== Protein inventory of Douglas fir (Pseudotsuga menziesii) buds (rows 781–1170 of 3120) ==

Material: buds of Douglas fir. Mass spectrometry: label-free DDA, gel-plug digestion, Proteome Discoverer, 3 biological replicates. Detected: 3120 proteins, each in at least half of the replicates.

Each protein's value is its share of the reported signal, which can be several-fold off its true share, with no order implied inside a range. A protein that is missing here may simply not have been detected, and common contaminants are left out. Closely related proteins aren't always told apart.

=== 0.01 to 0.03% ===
PSME_00000044-RA protein argonaute 1-like isoform X1
PSME_00000090-RA 40S ribosomal protein S4-3
PSME_00000131-RA ATP-dependent Clp protease ATP-binding subunit clpA homolog CD4B, chloroplastic
PSME_00000147-RA aldo-keto reductase family 4 member C9
PSME_00000148-RA aldo-keto reductase family 4 member C9
PSME_00000424-RA WD repeat-containing protein 43-like
PSME_00000472-RA 3-ketoacyl-acyl carrier protein synthase I
PSME_00000474-RA mitotic checkpoint protein BUB3.1
PSME_00000510-RA serine/threonine protein phosphatase 2A 59 kDa regulatory subunit B' gamma isoform-like
PSME_00000547-RA glycine cleavage system H protein 2, mitochondrial
PSME_00000575-RA anthranilate synthase alpha subunit 2, chloroplastic isoform X2
PSME_00000652-RA alpha/beta fold hydrolase
PSME_00000729-RA RNA polymerase II transcriptional coactivator KELP
PSME_00000781-RA DNA gyrase subunit A
PSME_00000946-RA 4-hydroxy-3-methylbut-2-en-1-yl diphosphate synthase, chloroplastic
PSME_00001084-RA probable serine/threonine-protein kinase At4g35230
PSME_00001090-RA clathrin heavy chain 1-like
PSME_00001106-RA subtilisin-like protease
PSME_00001164-RA sucrose synthase 2
PSME_00001425-RA short-chain dehydrogenase/reductase family protein
PSME_00001438-RA proteasome subunit beta type-2-B
PSME_00001455-RA Glucose-6-phosphate isomerase isoform 1
PSME_00001475-RA T-complex protein 1 subunit zeta
PSME_00001524-RA serine/threonine-protein phosphatase 6 regulatory subunit 3 isoform X3
PSME_00001605-RA 40S ribosomal protein S8-like
PSME_00001833-RA Rab2/RabB-family small GTPase
PSME_00001965-RA Desiccation-related protein PCC13-62
PSME_00002064-RA small nuclear ribonucleoprotein Sm D1-like
PSME_00002213-RA NEDD8-conjugating enzyme Ubc12-like isoform X1
PSME_00002272-RA hexokinase-1-like isoform X2
PSME_00002298-RA GDSL esterase/lipase CPRD49
PSME_00002309-RA DsRNA-binding domain-like superfamily protein isoform 2
PSME_00002373-RA transcription elongation factor A protein 1-like
PSME_00002432-RA ATPase family AAA domain-containing protein 3-like
PSME_00002466-RA acetylornithine deacetylase-like
PSME_00002468-RA ubiquitin domain-containing protein DSK2a-like
PSME_00002566-RA dihydrolipoyllysine-residue acetyltransferase component 4 of pyruvate dehydrogenase complex, chloroplastic
PSME_00002625-RA acyl-CoA-binding domain-containing protein 1-like
PSME_00002687-RA L-ascorbate oxidase homolog
PSME_00002746-RA DEAD-box ATP-dependent RNA helicase 38-like
PSME_00003206-RA pre-mRNA-processing factor 39
PSME_00003477-RA probable protein phosphatase 2C 76
PSME_00003605-RA asparagine--tRNA ligase, cytoplasmic 1 isoform X2
PSME_00003697-RA replication protein A 32 kDa subunit A
PSME_00003831-RA formin-1 isoform X1
PSME_00004073-RA Trypsin family protein
PSME_00004113-RA 4-hydroxy-tetrahydrodipicolinate reductase 2, chloroplastic
PSME_00004353-RA ATP-dependent 6-phosphofructokinase 5, chloroplastic-like isoform X1
PSME_00004401-RA FRIGIDA-like protein 3
PSME_00004734-RA polyamine oxidase
PSME_00004877-RA GDSL esterase/lipase 2-like
PSME_00004895-RA phosphomethylpyrimidine synthase, chloroplastic isoform X1
PSME_00005109-RA probable linoleate 9S-lipoxygenase 5
PSME_00005178-RA beta-glucosidase 44-like
PSME_00005196-RA catalase isozyme 1-like
PSME_00005300-RA carbamoyl-phosphate synthase large chain, chloroplastic-like
PSME_00005308-RA histone deacetylase HDT2-like
PSME_00005366-RA gamma carbonic anhydrase 1, mitochondrial
PSME_00005367-RA gamma carbonic anhydrase 1, mitochondrial-like
PSME_00005490-RA ubiquitin carboxyl-terminal hydrolase 6
PSME_00005563-RA vacuolar protein sorting-associated protein 4B
PSME_00005604-RA asparagine synthetase
PSME_00005638-RA aspartic proteinase nepenthesin-1-like
PSME_00005640-RA glutathione peroxidase, putative
PSME_00005642-RA probable phospholipid hydroperoxide glutathione peroxidase
PSME_00005834-RA translocase of chloroplast 34, chloroplastic
PSME_00005856-RA 60S ribosomal protein L8
PSME_00005904-RA GRF1-interacting factor 1-like isoform X1
PSME_00005924-RA peroxidase A2-like
PSME_00005952-RA serine hydroxymethyltransferase, mitochondrial
PSME_00006091-RA THUMP domain-containing protein 1 homolog
PSME_00006154-RA probable Xaa-Pro aminopeptidase P isoform X2
PSME_00006186-RA citrate synthase, mitochondrial
PSME_00006491-RA carbamoyl-phosphate synthase large chain, chloroplastic
PSME_00006615-RA DNA replication licensing factor MCM7-like isoform X2
PSME_00006679-RA alcohol dehydrogenase class-3-like
PSME_00006761-RA short-chain dehydrogenase reductase 2a-like isoform 1
PSME_00006946-RA caffeoyl-CoA O-methyltransferase
PSME_00007202-RA protein BONZAI 3
PSME_00007238-RA embryonic protein DC-8-like
PSME_00007283-RA Cullin-associated and neddylation dissociated
PSME_00007365-RA Coatomer subunit delta
PSME_00007391-RA gamma carbonic anhydrase-like 1, mitochondrial
PSME_00007659-RA ER membrane protein complex subunit 7 homolog isoform X2
PSME_00007812-RA eukaryotic translation initiation factor 3 subunit C
PSME_00007930-RA zinc metalloprotease, putative
PSME_00008063-RA coatomer subunit beta-1
PSME_00008134-RA not_annotated
PSME_00008159-RA dolichyl-diphosphooligosaccharide--protein glycosyltransferase subunit 2, partial
PSME_00008307-RA BAG family molecular chaperone regulator 4 isoform X1
PSME_00009106-RA dynamin-related protein 3A
PSME_00009108-RA dynamin-related protein 3A
PSME_00009289-RA protochlorophyllide reductase
PSME_00009433-RA histone H2B
PSME_00009575-RA betaine aldehyde dehydrogenase 2-like
PSME_00009588-RA acyl-CoA-binding domain-containing protein 4-like isoform X2
PSME_00009589-RA acyl-CoA-binding domain-containing protein 4-like isoform X2
PSME_00009881-RA glucose-6-phosphate 1-dehydrogenase, cytoplasmic isoform
PSME_00009882-RA glucose-6-phosphate 1-dehydrogenase, cytoplasmic isoform
PSME_00009912-RA leucoanthocyanidin dioxygenase
PSME_00010083-RA tropinone reductase homolog At1g07440-like isoform X1
PSME_00010490-RA 30S ribosomal protein S9, chloroplastic-like
PSME_00010499-RA nodal modulator 3
PSME_00010697-RA flap endonuclease 1
PSME_00010735-RA ATP-dependent RNA helicase DBP2-like
PSME_00011062-RA NEDD8-activating enzyme E1 catalytic subunit
PSME_00011086-RA 60S ribosomal protein L7a
PSME_00011120-RA peroxisomal fatty acid beta-oxidation multifunctional protein AIM1-like
PSME_00011278-RA sedoheptulose-1,7-bisphosphatase, chloroplastic
PSME_00011424-RA 60S acidic ribosomal protein P1-like isoform X1
PSME_00011481-RA late embryogenesis abundant protein Lea14-A
PSME_00011509-RA probable pyridoxal biosynthesis protein PDX1
PSME_00011536-RA 26S proteasome non-ATPase regulatory subunit 7 homolog A
PSME_00011579-RA 50S ribosomal protein L5, chloroplastic
PSME_00011995-RA NAD-dependent malic enzyme 59 kDa isoform, mitochondrial
PSME_00012043-RA aldose 1-epimerase family protein
PSME_00012066-RA dynamin-related protein 4C-like
PSME_00012389-RA phosphomannomutase-like isoform X2
PSME_00012512-RA NAD-dependent malic enzyme 62 kDa isoform, mitochondrial
PSME_00012513-RA glutamate decarboxylase 1
PSME_00012515-RA LOW QUALITY PROTEIN: alpha-glucan phosphorylase, H isozyme-like
PSME_00012696-RA heterogeneous nuclear ribonucleoprotein Q-like
PSME_00012822-RA not_annotated
PSME_00013095-RA 2-oxoglutarate dehydrogenase, mitochondrial
PSME_00013115-RA
PSME_00013276-RA Glutathione synthetase 2 isoform 1
PSME_00013311-RA RAB GTPase homolog B1C
PSME_00013533-RA protoporphyrinogen oxidase, mitochondrial isoform X1
PSME_00013636-RA laccase-12-like
PSME_00013697-RA oxysterol-binding protein-related protein 3A
PSME_00013743-RA developmentally-regulated G-protein 3
PSME_00013809-RA 4-coumarate--CoA ligase-like 5
PSME_00014113-RA WD-40 repeat-containing protein MSI1
PSME_00014172-RA neutral alpha-glucosidase C isoform X2
PSME_00014493-RA annexin D1-like
PSME_00014544-RA cell division cycle protein 48 homolog
PSME_00014614-RA glutamine synthetase cytosolic isozyme
PSME_00014828-RA isocitrate dehydrogenase
PSME_00014829-RA isocitrate dehydrogenase
PSME_00014843-RA SKP1-like protein 1A
PSME_00014860-RA gamma-glutamyltranspeptidase 3 isoform X2
PSME_00014875-RA stress responsive A/B barrel domain protein
PSME_00015026-RA UDP-glucuronic acid decarboxylase 5
PSME_00015294-RA DNA-directed RNA polymerases I and III subunit RPAC1 isoform X1
PSME_00015352-RA proteasome subunit alpha
PSME_00015524-RA RNA-binding family protein
PSME_00015568-RA 4-coumarate--CoA ligase 2
PSME_00015693-RA NADH dehydrogenase
PSME_00015876-RA peptidyl-prolyl cis-trans isomerase CYP22
PSME_00015963-RA guanosine nucleotide diphosphate dissociation inhibitor 2
PSME_00016306-RA 40S ribosomal protein S19-3
PSME_00016525-RA galactokinase
PSME_00016527-RA villin-3
PSME_00016677-RA Eukaryotic translation initiation factor-related, putative isoform 3
PSME_00016739-RA bifunctional protein FolD 2
PSME_00016744-RA 60S ribosomal protein L32-1
PSME_00016773-RA transcription initiation factor IIB
PSME_00016793-RA T-complex protein 1 subunit alpha
PSME_00016794-RA T-complex protein 1 subunit alpha
PSME_00017034-RA 40S ribosomal protein S12-like
PSME_00017046-RA heat shock 70 kDa protein, mitochondrial
PSME_00017110-RA tRNA-dihydrouridine(47) synthase
PSME_00017116-RA lipase-like PAD4
PSME_00017291-RA formate dehydrogenase, mitochondrial
PSME_00017412-RA 26S proteasome non-ATPase regulatory subunit 9 isoform X1
PSME_00017523-RA xyloglucan endotransglucosylase/hydrolase protein 9-like
PSME_00017671-RA tubulin beta-8 chain
PSME_00017714-RA DEAD-box ATP-dependent RNA helicase 20
PSME_00017765-RA 1,4-dihydroxy-2-naphthoyl-CoA synthase, peroxisomal isoform X1
PSME_00017784-RA eukaryotic translation initiation factor 3 subunit B
PSME_00017907-RA lysM domain-containing GPI-anchored protein 1 isoform X1
PSME_00017996-RA CUGBP Elav-like family member 5
PSME_00018037-RA Phosphoglycerate mutase family protein
PSME_00018062-RA ripening regulated protein DDTFR8
PSME_00018126-RA la-related protein 6B isoform X2
PSME_00018317-RA protein TOC75-3, chloroplastic
PSME_00018319-RA peptidyl-prolyl cis-trans isomerase NIMA-interacting 4
PSME_00018465-RA 50S ribosomal protein L9, chloroplastic
PSME_00018509-RA U3 small nucleolar RNA-associated protein 15 homolog
PSME_00018543-RA 2-isopropylmalate synthase 2, chloroplastic-like
PSME_00018788-RA protochlorophyllide reductase
PSME_00018830-RA L-ascorbate oxidase homolog
PSME_00018921-RA 2-oxoglutarate dehydrogenase, mitochondrial
PSME_00018936-RA probable rhamnose biosynthetic enzyme 1
PSME_00018977-RA putative methionine--tRNA ligase
PSME_00019001-RA methionine aminopeptidase 2B-like
PSME_00019162-RA probable L-ascorbate peroxidase 6, chloroplastic isoform X1
PSME_00019172-RA COBW domain-containing protein 1-like
PSME_00019197-RA acid phosphatase 1-like
PSME_00019283-RA phosphoglucomutase, chloroplastic-like isoform X1
PSME_00019285-RA ribonucleoside-diphosphate reductase large subunit isoform X2
PSME_00019335-RA probable aspartyl aminopeptidase isoform X1
PSME_00019500-RA aspartic proteinase A1-like
PSME_00019615-RA DNA polymerase alpha subunit B
PSME_00019729-RA cytosolic aldehyde dehydrogenase
PSME_00019769-RA 26S protease regulatory subunit 6A homolog A
PSME_00019784-RA protein TOC75-3, chloroplastic-like
PSME_00020105-RA dynamin-related protein 5A
PSME_00020211-RA putative glucose-6-phosphate 1-epimerase
PSME_00020215-RA 6-phosphogluconate dehydrogenase, decarboxylating 1, chloroplastic-like isoform X3
PSME_00020498-RA phospho-2-dehydro-3-deoxyheptonate aldolase 1, chloroplastic-like
PSME_00020553-RA phenazine biosynthesis-like domain-containing protein 2 isoform X2
PSME_00020576-RA protein ECERIFERUM 26-like
PSME_00020935-RA hydroxyacylglutathione hydrolase cytoplasmic
PSME_00021033-RA ubiquitin receptor RAD23d
PSME_00021229-RA anthocyanidin reductase
PSME_00021791-RA ubiquitin fusion degradation protein 1 homolog
PSME_00021857-RA photosystem I P700 apoprotein A1 (chloroplast)
PSME_00022113-RA diaminopimelate decarboxylase 1, chloroplastic
PSME_00022126-RA extradiol ring-cleavage dioxygenase-like
PSME_00022237-RA zinc finger CCHC domain-containing protein 8
PSME_00022275-RA 2-oxoglutarate (2OG) and Fe(II)-dependent oxygenase superfamily protei
PSME_00022285-RA
PSME_00022292-RA pyruvate decarboxylase 1-like
PSME_00022324-RA D-3-phosphoglycerate dehydrogenase 1, chloroplastic
PSME_00022433-RA ubiquitin carboxyl-terminal hydrolase 14
PSME_00022434-RA ubiquitin carboxyl-terminal hydrolase 14 isoform X2
PSME_00022451-RA adenosylhomocysteinase
PSME_00022612-RA dolichyl-diphosphooligosaccharide--protein glycosyltransferase subunit 1A
PSME_00022639-RA Tubulin beta-1 chain
PSME_00022827-RA omega-amidase,chloroplastic-like isoform X1
PSME_00022879-RA myosin heavy chain, skeletal muscle
PSME_00023019-RA uninformative
PSME_00023147-RA beta-D-xylosidase 1-like
PSME_00023415-RA heterogeneous nuclear ribonucleoprotein 1
PSME_00023602-RA fructose-1,6-bisphosphatase, cytosolic
PSME_00023643-RA selenoprotein O-like, partial
PSME_00023723-RA 1-deoxy-D-xylulose 5-phosphate reductoisomerase, chloroplastic
PSME_00024109-RA ADP,ATP carrier protein 1, mitochondrial-like
PSME_00024203-RA ubiquitin-like modifier-activating enzyme atg7
PSME_00024470-RA ubiquitin domain-containing protein DSK2a-like
PSME_00024920-RA IAA-amino acid hydrolase ILR1-like 6
PSME_00025090-RA probable L-ascorbate peroxidase 4-like
PSME_00025154-RA mRNA turnover protein 4 homolog
PSME_00025221-RA vesicle-associated protein 1-2
PSME_00025265-RA ankyrin repeat domain-containing protein 2
PSME_00025338-RA threonine dehydratase biosynthetic, chloroplastic
PSME_00025339-RA threonine dehydratase biosynthetic, chloroplastic-like
PSME_00025702-RA acetyl-CoA acetyltransferase, cytosolic 1
PSME_00025844-RA DNA repair protein reca, putative
PSME_00025934-RA glyceraldehyde-3-phosphate dehydrogenase B
PSME_00026005-RA ATP-dependent 6-phosphofructokinase 3-like
PSME_00026180-RA golgin subfamily A member 4 isoform X3
PSME_00026274-RA formate dehydrogenase, mitochondrial
PSME_00026338-RA Uncharacterized protein TCM_006340
PSME_00026541-RA reticulon-like protein B2
PSME_00026766-RA RNA demethylase ALKBH5-like
PSME_00026848-RA zinc finger CCCH domain-containing protein 55 isoform X2
PSME_00026916-RA bifunctional purine biosynthesis protein, putative
PSME_00026925-RA ubiquitin-conjugating enzyme E2 36-like
PSME_00026944-RA zinc finger CCCH domain-containing protein 24
PSME_00027052-RA stromal cell-derived factor 2-like protein
PSME_00027142-RA aldo-keto reductase family 4 member C9
PSME_00027180-RA peptidyl-prolyl cis-trans isomerase FKBP53
PSME_00027238-RA plant UBX domain-containing protein 8-like
PSME_00027295-RA early nodulin-like protein 2
PSME_00027608-RA tubulin beta-1 chain isoform X2
PSME_00027953-RA CLP protease proteolytic subunit 2
PSME_00028418-RA (R)-mandelonitrile lyase-like isoform X1
PSME_00028543-RA UPF0160 protein C694.04c
PSME_00028715-RA prohibitin-1, mitochondrial
PSME_00028821-RA replication protein A 70 kDa DNA-binding subunit B-like
PSME_00028854-RA not_annotated
PSME_00028884-RA heat shock 70 kDa protein 8
PSME_00029121-RA outer envelope protein 61
PSME_00029229-RA Calcium-binding EF-hand family protein
PSME_00029258-RA grpE protein homolog, mitochondrial-like isoform X2
PSME_00029276-RA cysteine proteinase RD19a-like
PSME_00029871-RA 28 kDa ribonucleoprotein, chloroplastic-like
PSME_00030153-RA lysosomal beta glucosidase-like
PSME_00030912-RA eukaryotic translation initiation factor 3 subunit F
PSME_00030979-RA RNA-binding protein CP29B, chloroplastic
PSME_00031000-RA chalcone synthase 1
PSME_00031061-RA outer envelope pore protein 37, chloroplastic
PSME_00031098-RA cell division cycle protein 48 homolog
PSME_00031168-RA T-complex protein 1 subunit epsilon-like
PSME_00031278-RA isoflavone reductase-like protein
PSME_00031331-RA alpha-1,4-glucan-protein synthase
PSME_00031628-RA 60S ribosomal protein L6-like
PSME_00031680-RA delta-aminolevulinic acid dehydratase, chloroplastic isoform X1
PSME_00031690-RA transcription factor BTF3 homolog 4-like isoform X1
PSME_00031733-RA cinnamoyl-CoA reductase 1
PSME_00031944-RA not_annotated
PSME_00032139-RA monocopper oxidase-like protein SKU5
PSME_00032339-RA LOW QUALITY PROTEIN: lysine-specific histone demethylase 1 homolog 3
PSME_00032340-RA WEB family protein At5g55860
PSME_00032374-RA UDP-D-apiose/UDP-D-xylose synthase 2
PSME_00032528-RA 60S ribosomal protein L36-2-like
PSME_00032758-RA glutathione reductase, chloroplastic
PSME_00032898-RA aldose 1-epimerase
PSME_00032969-RA GEM-like 1
PSME_00033191-RA acetyl-coenzyme A carboxylase carboxyl transferase subunit alpha, chloroplastic
PSME_00033236-RA NADH dehydrogenase
PSME_00033311-RA eukaryotic translation initiation factor 3 subunit K
PSME_00033403-RA grpE protein homolog, mitochondrial isoform X1
PSME_00033571-RA glutamate--glyoxylate aminotransferase 1
PSME_00033648-RA small nuclear ribonucleoprotein E isoform X1
PSME_00034015-RA argininosuccinate synthase, chloroplastic-like
PSME_00034343-RA core histone H2A/H2B/H3/H4
PSME_00034449-RA G2484-1 protein, putative isoform 1
PSME_00035171-RA probable UMP/CMP kinase 3 isoform X1
PSME_00035217-RA cell division cycle protein 48 homolog
PSME_00035325-RA subtilisin-like protease
PSME_00035355-RA multiple organellar RNA editing factor 2, chloroplastic-like
PSME_00035421-RA 60S ribosomal protein L38
PSME_00035785-RA PHD finger protein ALFIN-LIKE 4
PSME_00036015-RA tyrosine--tRNA ligase, cytoplasmic isoform X2
PSME_00036022-RA ras-related protein RABA2a
PSME_00036308-RA basic 7S globulin 2 precursor small subunit, putative
PSME_00036403-RA long chain acyl-CoA synthetase 9, chloroplastic-like
PSME_00036537-RA probable ribose-5-phosphate isomerase 3, chloroplastic
PSME_00036706-RA DEAD-box ATP-dependent RNA helicase 37-like
PSME_00037049-RA DEAD-box ATP-dependent RNA helicase 37-like
PSME_00037181-RA programmed cell death protein 4
PSME_00037194-RA peroxiredoxin Q, chloroplastic
PSME_00037307-RA ornithine aminotransferase, mitochondrial-like
PSME_00037317-RA Uncharacterized protein TCM_006229
PSME_00037551-RA citrin precursor
PSME_00037713-RA 40S ribosomal protein S15-like
PSME_00037876-RA cell wall integrity protein scw1
PSME_00038346-RA leukotriene A-4 hydrolase homolog
PSME_00038780-RA ATP-dependent zinc metalloprotease FTSH 10, mitochondrial-like
PSME_00038973-RA arogenate dehydratase/prephenate dehydratase 6, chloroplastic-like
PSME_00038984-RA diphosphomevalonate decarboxylase-like
PSME_00039185-RA calcium-dependent protein kinase 3
PSME_00039380-RA protein HOTHEAD-like isoform X1
PSME_00039725-RA mannan endo-1,4-beta-mannosidase 7
PSME_00039771-RA eukaryotic translation initiation factor 2 subunit alpha-like
PSME_00040148-RA pyridoxal biosynthesis protein PDX1.3
PSME_00040287-RA 26S proteasome non-ATPase regulatory subunit 1 homolog A-like
PSME_00040484-RA nucleolar protein 56-like
PSME_00040846-RA 2-oxoacid-dependent dioxygenase
PSME_00040927-RA CAMP-regulated phosphoprotein 19-related protein isoform 1
PSME_00041121-RA bifunctional aspartokinase/homoserine dehydrogenase 1, chloroplastic-like
PSME_00042136-RA proteasome subunit beta type-4-like
PSME_00042204-RA ubiquitin-conjugating enzyme E2 4
PSME_00042409-RA 60S ribosomal protein L7-2
PSME_00042446-RA syntaxin-52
PSME_00042482-RA erlin-2-B
PSME_00042725-RA 60S ribosomal protein L26-1
PSME_00042786-RA protein CLP1 homolog
PSME_00042998-RA ankyrin repeat and SAM domain-containing protein 6 isoform X1
PSME_00043205-RA piriformospora indica-insensitive protein 2
PSME_00043465-RA glucose-6-phosphate 1-dehydrogenase, chloroplastic-like isoform X2
PSME_00044122-RA serine-threonine kinase receptor-associated protein-like
PSME_00044178-RA heterogeneous nuclear ribonucleoprotein 1
PSME_00044328-RA 14-3-3-like protein
PSME_00044523-RA protein COBRA-like isoform X1
PSME_00044581-RA grpE protein homolog, mitochondrial-like isoform X2
PSME_00044856-RA acetyl-CoA carboxylase 1-like
PSME_00045008-RA 2-methylene-furan-3-one reductase-like
PSME_00045437-RA tubulin alpha-3 chain
PSME_00045857-RA ornithine carbamoyltransferase, chloroplastic
PSME_00045933-RA urease accessory protein G isoform X1
PSME_00046118-RA LOW QUALITY PROTEIN: poly(rC)-binding protein 4
PSME_00046428-RA cinnamoyl-CoA reductase 1
PSME_00046440-RA RNA polymerase II transcriptional coactivator KIWI
PSME_00046623-RA 12-oxophytodienoate reductase 7
PSME_00047031-RA ras-related protein Rab11A
PSME_00047213-RA cell division cycle protein 48 homolog
PSME_00047298-RA aldose 1-epimerase-like
PSME_00047624-RA dihydrolipoyllysine-residue acetyltransferase component 1 of pyruvate dehydrogenase complex, mitochondrial isoform X1
PSME_00047697-RA ubiquitin-conjugating enzyme E2 27 isoform X1
PSME_00048140-RA peroxidase 12-like
PSME_00048325-RA uninformative
PSME_00048781-RA aminoacylase-1 isoform X1
PSME_00048801-RA probable bifunctional methylthioribulose-1-phosphate dehydratase/enolase-phosphatase E1 1 isoform X2
PSME_00048855-RA methyl-CpG-binding domain-containing protein 11-like
PSME_00048866-RA aminoacylase-1 isoform X2
PSME_00049080-RA peroxidase 72-like
PSME_00049447-RA elongation factor 1-alpha, putative
PSME_00050089-RA trans-cinnamate 4-monooxygenase
PSME_00050139-RA protein HOTHEAD-like
PSME_00050333-RA translocase of chloroplast 34, chloroplastic
PSME_00050400-RA dnaJ homolog subfamily B member 4
PSME_00050456-RA single-stranded DNA-binding protein, mitochondrial
PSME_00051045-RA aspartate aminotransferase, chloroplastic isoform X1
PSME_00051057-RA albumin-2 protein
PSME_00051718-RA oxidoreductase family protein
PSME_00051846-RA eukaryotic peptide chain release factor subunit 1-3
PSME_00052028-RA phospholipase D alpha 1
PSME_00052104-RA protein mago nashi homolog
PSME_00052601-RA methyl-CpG-binding domain-containing protein 11-like
PSME_00052708-RA not_annotated
PSME_00052948-RA 2-isopropylmalate synthase 2, chloroplastic
PSME_00052990-RA mitochondrial import receptor subunit TOM20-like
PSME_00054694-RA probable inactive receptor kinase At1g48480
PSME_00054997-RA BAHD acyltransferase DCR
PSME_00056101-RA mitochondrial import inner membrane translocase subunit TIM17-2-like
PSME_00056914-RA zinc finger CCCH domain-containing protein 14-like